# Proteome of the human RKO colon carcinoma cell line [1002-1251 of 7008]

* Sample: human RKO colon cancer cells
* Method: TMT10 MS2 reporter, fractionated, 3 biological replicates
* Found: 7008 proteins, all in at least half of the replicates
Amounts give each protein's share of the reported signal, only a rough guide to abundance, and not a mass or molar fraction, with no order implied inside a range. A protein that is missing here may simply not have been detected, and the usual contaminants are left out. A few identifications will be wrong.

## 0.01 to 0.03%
ACO1 (Cytoplasmic aconitate hydratase) [P21399]; ACSL1 (Long-chain-fatty-acid--CoA ligase 1) [P33121]; ACSL4 (Long-chain-fatty-acid--CoA ligase 4) [O60488]; ADH5 (Alcohol dehydrogenase class-3) [P11766]; AIMP1 (Aminoacyl tRNA synthase complex-interacting multifunctional protein 1) [Q12904]; AKAP9 (A-kinase anchor protein 9) [Q99996]; ALDH2 (Aldehyde dehydrogenase, mitochondrial) [P05091]; ALYREF (Aly/REF export factor) [E9PB61]; ANKFY1 (Rabankyrin-5) [Q9P2R3]; ANP32A (Acidic leucine-rich nuclear phosphoprotein 32 family member A) [P39687]; ANP32B (Acidic leucine-rich nuclear phosphoprotein 32 family member B) [Q92688]; AQR (RNA helicase aquarius) [O60306]; ARFGEF1 (Brefeldin A-inhibited guanine nucleotide-exchange protein 1) [Q9Y6D6]; ATP5F1C (ATP synthase F(1) complex subunit gamma, mitochondrial) [P36542]; ATP6V1A (V-type proton ATPase catalytic subunit A) [P38606]; ATP6V1E1/ATP6V1E2 (V-type proton ATPase subunit E 1) [P36543]; ATXN10 (Ataxin-10) [Q9UBB4]; BAZ2A (Bromodomain adjacent to zinc finger domain protein 2A) [Q9UIF9]; BNIP1 (Vesicle transport protein SEC20) [Q12981]; BUB1B (Mitotic checkpoint serine/threonine-protein kinase BUB1 beta) [O60566]; BUB3 (Mitotic checkpoint protein BUB3) [O43684]; C19orf53 (Leydig cell tumor 10 kDa protein homolog) [Q9UNZ5]; C9orf78 (Splicing factor C9orf78) [Q9NZ63]; CAB39 (Calcium-binding protein 39) [Q9Y376].
CAPN1 (Calpain-1 catalytic subunit) [P07384]; CBR1 (Carbonyl reductase [NADPH] 1) [P16152]; CCDC86 (Coiled-coil domain-containing protein 86) [Q9H6F5]; CDC40 (Pre-mRNA-processing factor 17) [O60508]; CELF1 (CUGBP Elav-like family member 1) [Q92879]; CEP170 (Centrosomal protein of 170 kDa) [Q5SW79]; CEP290 (Centrosomal protein of 290 kDa) [O15078]; CHAF1A (Chromatin assembly factor 1 subunit A) [Q13111]; CHAMP1 (Chromosome alignment-maintaining phosphoprotein 1) [Q96JM3]; CLIC1 (Chloride intracellular channel protein 1) [O00299]; CLINT1 (Clathrin interactor 1) [Q14677]; CMPK1 (UMP-CMP kinase) [P30085]; CMTR1 (Cap-specific mRNA (nucleoside-2'-O-)-methyltransferase 1) [Q8N1G2]; CNOT3 (CCR4-NOT transcription complex subunit 3) [O75175]; COPS2 (COP9 signalosome complex subunit 2) [P61201]; CORO7 (Coronin-7) [P57737]; COTL1 (Coactosin-like protein) [Q14019]; CPSF1 (Cleavage and polyadenylation specificity factor subunit 1) [Q10570]; CPSF2 (Cleavage and polyadenylation specificity factor subunit 2) [Q9P2I0]; CROCC (Rootletin) [Q5TZA2]; CSRP1 (Cysteine and glycine-rich protein 1) [P21291]; CSTF3 (Cleavage stimulation factor subunit 3) [Q12996]; CTNNBL1 (Beta-catenin-like protein 1) [Q8WYA6]; CTTNBP2NL (CTTNBP2 N-terminal-like protein) [Q9P2B4].
CYFIP1 (Cytoplasmic FMR1-interacting protein 1) [Q7L576]; DCAF1 (DDB1- and CUL4-associated factor 1) [Q9Y4B6]; DCTN2 (Dynactin subunit 2) [Q13561]; DDX20 (Probable ATP-dependent RNA helicase DDX20) [Q9UHI6]; DDX47 (Probable ATP-dependent RNA helicase DDX47) [Q9H0S4]; DDX6 (Probable ATP-dependent RNA helicase DDX6) [P26196]; DEF6 (Differentially expressed in FDCP 6 homolog) [Q9H4E7]; DIDO1 (Death-inducer obliterator 1) [Q9BTC0]; DNAJB12 (DnaJ homolog subfamily B member 12) [Q9NXW2]; DNAJC8 (DnaJ homolog subfamily C member 8) [O75937]; DTYMK (Thymidylate kinase) [P23919]; EDF1 (Endothelial differentiation-related factor 1) [O60869]; EIF2AK2 (Interferon-induced, double-stranded RNA-activated protein kinase) [P19525]; EIF2S3/EIF2S3B (Eukaryotic translation initiation factor 2 subunit 3) [P41091]; EIF3I (Eukaryotic translation initiation factor 3 subunit I) [Q13347]; ELAC2 (Zinc phosphodiesterase ELAC protein 2) [Q9BQ52]; ELAVL1 (ELAV-like protein 1) [Q15717]; ELOB (Elongin-B) [Q15370]; ELP1 (Elongator complex protein 1) [O95163]; EPS15 (Epidermal growth factor receptor substrate 15) [P42566]; ERC1 (ELKS/Rab6-interacting/CAST family member 1) [Q8IUD2]; ERCC3 (General transcription and DNA repair factor IIH helicase/translocase subunit XPB) [P19447]; ERCC6L (DNA excision repair protein ERCC-6-like) [Q2NKX8]; ERH (Enhancer of rudimentary homolog) [P84090].
ERLIN2 (Erlin-2) [O94905]; ERP44 (Endoplasmic reticulum resident protein 44) [Q9BS26]; ETFB (Electron transfer flavoprotein subunit beta) [P38117]; EXOC1 (Exocyst complex component 1) [Q9NV70]; EXOSC7 (Exosome complex component RRP42) [Q15024]; FAF1 (FAS-associated factor 1) [Q9UNN5]; FAM111B (Serine protease FAM111B) [Q6SJ93]; FBL (rRNA 2'-O-methyltransferase fibrillarin) [P22087]; FEN1 (Flap endonuclease 1) [P39748]; FHOD1 (FH1/FH2 domain-containing protein 1) [Q9Y613]; FKBP10 (Peptidyl-prolyl cis-trans isomerase FKBP10) [Q96AY3]; FMR1 (Fragile X messenger ribonucleoprotein 1) [Q06787]; FXR1 (RNA-binding protein FXR1) [P51114]; FYCO1 (FYVE and coiled-coil domain-containing protein 1) [Q9BQS8]; G3BP1 (Ras GTPase-activating protein-binding protein 1) [Q13283]; GAK (Cyclin-G-associated kinase) [O14976]; GBE1 (1,4-alpha-glucan-branching enzyme) [Q04446]; GOLM1 (Golgi membrane protein 1) [Q8NBJ4]; GRSF1 (G-rich sequence factor 1) [Q12849]; GSR (Glutathione reductase, mitochondrial) [P00390]; GSS (Glutathione synthetase) [P48637]; GTF3C5 (General transcription factor 3C polypeptide 5) [Q9Y5Q8]; H1-10 (Histone H1.10) [Q92522]; H1-3 (Histone H1.3) [P16402].
HBS1L (HBS1-like protein) [Q9Y450]; HELLS (Lymphoid-specific helicase) [Q9NRZ9]; HMGN4 (High mobility group nucleosome-binding domain-containing protein 4) [O00479]; HMGN5 (High mobility group nucleosome-binding domain-containing protein 5) [P82970]; HPRT1 (Hypoxanthine-guanine phosphoribosyltransferase) [P00492]; HSD17B12 (Very-long-chain 3-oxoacyl-CoA reductase) [Q53GQ0]; HTT (Huntingtin) [P42858]; IDE (Insulin-degrading enzyme) [P14735]; IDH1 (Isocitrate dehydrogenase [NADP] cytoplasmic) [O75874]; IDH3A (Isocitrate dehydrogenase [NAD] subunit alpha, mitochondrial) [P50213]; IPO8 (Importin-8) [O15397]; IPO9 (Importin-9) [Q96P70]; KHDRBS1 (KH domain-containing, RNA-binding, signal transduction-associated protein 1) [Q07666]; KIF14 (Kinesin-like protein KIF14) [Q15058]; KIF20B (Kinesin-like protein KIF20B) [Q96Q89]; KIF2A (Kinesin-like protein KIF2A) [O00139]; KIF2C (Kinesin-like protein KIF2C) [Q99661]; KNL1 (Outer kinetochore KNL1 complex subunit KNL1) [Q8NG31]; LSM14A (Protein LSM14 homolog A) [Q8ND56]; LYN (Tyrosine-protein kinase Lyn) [P07948]; MARK3 (MAP/microtubule affinity-regulating kinase 3) [P27448]; MCM5 (DNA replication licensing factor MCM5) [P33992]; ME2 (NAD-dependent malic enzyme, mitochondrial) [P23368]; METAP2 (Methionine aminopeptidase 2) [P50579].
MIPEP (Mitochondrial intermediate peptidase) [Q99797]; MOB4 (MOB-like protein phocein) [Q9Y3A3]; MRPL39 (Large ribosomal subunit protein mL39) [Q9NYK5]; MRPS27 (Small ribosomal subunit protein mS27) [Q92552]; MTHFD2 (Bifunctional methylenetetrahydrofolate dehydrogenase/cyclohydrolase, mitochondrial) [P13995]; MTOR (Serine/threonine-protein kinase mTOR) [P42345]; MTPAP (Poly(A) RNA polymerase, mitochondrial) [Q9NVV4]; MTPN (Myotrophin) [P58546]; MYDGF (Myeloid-derived growth factor) [Q969H8]; MYO6 (Unconventional myosin-VI) [Q9UM54]; NDC80 (Kinetochore protein NDC80 homolog) [O14777]; NDUFA10 (NADH dehydrogenase [ubiquinone] 1 alpha subcomplex subunit 10, mitochondrial) [O95299]; NELFB (Negative elongation factor B) [Q8WX92]; NFKB2 (Nuclear factor NF-kappa-B p100 subunit) [Q00653]; NFXL1 (NF-X1-type zinc finger protein NFXL1) [Q6ZNB6]; NLN (Neurolysin, mitochondrial) [Q9BYT8]; NOL10 (Nucleolar protein 10) [Q9BSC4]; NPLOC4 (Nuclear protein localization protein 4 homolog) [Q8TAT6]; NSFL1C (NSFL1 cofactor p47) [Q9UNZ2]; NUFIP2 (FMR1-interacting protein NUFIP2) [Q7Z417]; NUP160 (Nuclear pore complex protein Nup160) [Q12769]; NUP54 (Nucleoporin p54) [Q7Z3B4]; NUP88 (Nuclear pore complex protein Nup88) [Q99567]; OPTN (Optineurin) [Q96CV9].
PALM2AKAP2 (PALM2-AKAP2 fusion protein) [Q9Y2D5]; PAPSS1 (Bifunctional 3'-phosphoadenosine 5'-phosphosulfate synthase 1) [O43252]; PARD3 (Partitioning defective 3 homolog) [Q8TEW0]; PCID2 (PCI domain-containing protein 2) [Q5JVF3]; PCNP (PEST proteolytic signal-containing nuclear protein) [Q8WW12]; PFDN2 (Prefoldin subunit 2) [Q9UHV9]; PGAM5 (Serine/threonine-protein phosphatase PGAM5, mitochondrial) [Q96HS1]; PHIP (PH-interacting protein) [Q8WWQ0]; PIK3C2A (Phosphatidylinositol 4-phosphate 3-kinase C2 domain-containing subunit alpha) [O00443]; PIP4K2C (Phosphatidylinositol 5-phosphate 4-kinase type-2 gamma) [Q8TBX8]; PITPNA (Phosphatidylinositol transfer protein alpha isoform) [Q00169]; POLDIP3 (Polymerase delta-interacting protein 3) [Q9BY77]; POLE (DNA polymerase epsilon catalytic subunit A) [Q07864]; PPAN (Suppressor of SWI4 1 homolog) [Q9NQ55]; PPP1CA (Serine/threonine-protein phosphatase PP1-alpha catalytic subunit) [P62136]; PPP1R9B (Neurabin-2) [Q96SB3]; PPP6R3 (Serine/threonine-protein phosphatase 6 regulatory subunit 3) [Q5H9R7]; PPWD1 (Peptidylprolyl isomerase domain and WD repeat-containing protein 1) [Q96BP3]; PREP (Prolyl endopeptidase) [P48147]; PRPF4 (U4/U6 small nuclear ribonucleoprotein Prp4) [O43172]; PSMA5 (Proteasome subunit alpha type-5) [P28066]; PTBP1 (Polypyrimidine tract-binding protein 1) [P26599]; PTK2 (Focal adhesion kinase 1) [Q05397]; PTPN11 (Tyrosine-protein phosphatase non-receptor type 11) [Q06124].
PUM2 (Pumilio homolog 2) [Q8TB72]; RAB14 (Ras-related protein Rab-14) [P61106]; RAB2A (Ras-related protein Rab-2A) [P61019]; RABEP2 (Rab GTPase-binding effector protein 2) [Q9H5N1]; RACGAP1 (Rac GTPase-activating protein 1) [Q9H0H5]; RAD18 (E3 ubiquitin-protein ligase RAD18) [Q9NS91]; RAI14 (Ankycorbin) [Q9P0K7]; RBBP4 (Histone-binding protein RBBP4) [Q09028]; RBM22 (Pre-mRNA-splicing factor RBM22) [Q9NW64]; RBM6 (RNA-binding protein 6) [P78332]; RBM8A (RNA-binding protein 8A) [Q9Y5S9]; REXO2 (Oligoribonuclease, mitochondrial) [Q9Y3B8]; REXO4 (RNA exonuclease 4) [Q9GZR2]; RNF213 (E3 ubiquitin-protein ligase RNF213) [Q63HN8]; RPL10 (Large ribosomal subunit protein uL16) [P27635]; RPL26 (Large ribosomal subunit protein uL24) [P61254]; RPL34 (Large ribosomal subunit protein eL34) [P49207]; RPLP2 (Large ribosomal subunit protein P2) [P05387]; RPN2 (Dolichyl-diphosphooligosaccharide--protein glycosyltransferase subunit 2) [P04844]; RPS12 (Small ribosomal subunit protein eS12) [P25398]; RPS13 (Small ribosomal subunit protein uS15) [P62277]; RPS28 (Small ribosomal subunit protein eS28) [P62857]; RPS5 (Small ribosomal subunit protein uS7) [P46782]; RPS6KA3 (Ribosomal protein S6 kinase alpha-3) [P51812].
SDAD1 (Protein SDA1 homolog) [Q9NVU7]; SEC24C (Protein transport protein Sec24C) [P53992]; SEH1L (Nucleoporin SEH1) [Q96EE3]; SERPINH1 (Serpin H1) [P50454]; SET/SETSIP (Protein SET) [Q01105]; SF3A3 (Splicing factor 3A subunit 3) [Q12874]; SH3GLB2 (Endophilin-B2) [Q9NR46]; SLC25A24 (Mitochondrial adenyl nucleotide antiporter SLC25A24) [Q6NUK1]; SLC25A5 (ADP/ATP translocase 2) [P05141]; SLC38A1 (Sodium-coupled neutral amino acid symporter 1) [Q9H2H9]; SLC4A2 (Anion exchange protein 2) [P04920]; SMNDC1 (Survival of motor neuron-related-splicing factor 30) [O75940]; SMPD4 (Sphingomyelin phosphodiesterase 4) [Q9NXE4]; SMU1 (WD40 repeat-containing protein SMU1) [Q2TAY7]; SNW1 (SNW domain-containing protein 1) [Q13573]; SPEN (Msx2-interacting protein) [Q96T58]; SRPRA (Signal recognition particle receptor subunit alpha) [P08240]; STT3A (Dolichyl-diphosphooligosaccharide--protein glycosyltransferase subunit STT3A) [P46977]; STT3B (Dolichyl-diphosphooligosaccharide--protein glycosyltransferase subunit STT3B) [Q8TCJ2]; STUB1 (E3 ubiquitin-protein ligase CHIP) [Q9UNE7]; SUB1 (Activated RNA polymerase II transcriptional coactivator p15) [P53999]; SYAP1 (Synapse-associated protein 1) [Q96A49]; TAOK1 (Serine/threonine-protein kinase TAO1) [Q7L7X3]; TBCB (Tubulin-folding cofactor B) [Q99426].
TBL1XR1 (F-box-like/WD repeat-containing protein TBL1XR1) [Q9BZK7]; THOC1 (THO complex subunit 1) [Q96FV9]; TIMM44 (Mitochondrial import inner membrane translocase subunit TIM44) [O43615]; TMEM214 (Transmembrane protein 214) [Q6NUQ4]; TNPO3 (Transportin-3) [Q9Y5L0]; TP53BP1 (TP53-binding protein 1) [Q12888]; TRA2B (Transformer-2 protein homolog beta) [P62995]; TRIM25 (E3 ubiquitin/ISG15 ligase TRIM25) [Q14258]; TRIM33 (E3 ubiquitin-protein ligase TRIM33) [Q9UPN9]; TRRAP (Transformation/transcription domain-associated protein) [Q9Y4A5]; TTC1 (Tetratricopeptide repeat protein 1) [Q99614]; UAP1L1 (UDP-N-acetylhexosamine pyrophosphorylase-like protein 1) [Q3KQV9]; UBA2 (SUMO-activating enzyme subunit 2) [Q9UBT2]; UBE3A (Ubiquitin-protein ligase E3A) [Q05086]; UBR2 (E3 ubiquitin-protein ligase UBR2) [Q8IWV8]; UGDH (UDP-glucose 6-dehydrogenase) [O60701]; USP16 (Ubiquitin carboxyl-terminal hydrolase 16) [Q9Y5T5]; USP36 (Ubiquitin carboxyl-terminal hydrolase 36) [Q9P275]; USP47 (Ubiquitin carboxyl-terminal hydrolase 47) [Q96K76]; UTP18 (U3 small nucleolar RNA-associated protein 18 homolog) [Q9Y5J1]; UTP6 (U3 small nucleolar RNA-associated protein 6 homolog) [Q9NYH9]; VDAC2 (Non-selective voltage-gated ion channel VDAC2) [P45880]; VIRMA (Protein virilizer homolog) [Q69YN4]; VPS4A (Vacuolar protein sorting-associated protein 4A) [Q9UN37].
WDR3 (WD repeat-containing protein 3) [Q9UNX4]; WDR48 (WD repeat-containing protein 48) [Q8TAF3]; WNK1 (Serine/threonine-protein kinase WNK1) [Q9H4A3]; XAB2 (Pre-mRNA-splicing factor SYF1) [Q9HCS7]; XPO4 (Exportin-4) [Q9C0E2]; XRN1 (5'-3' exoribonuclease 1) [Q8IZH2]; ZC3H11A (Zinc finger CCCH domain-containing protein 11A) [O75152]; ZC3H13 (Zinc finger CCCH domain-containing protein 13) [Q5T200]; ZNF598 (E3 ubiquitin-protein ligase ZNF598) [Q86UK7]; ZPR1 (Zinc finger protein ZPR1) [O75312].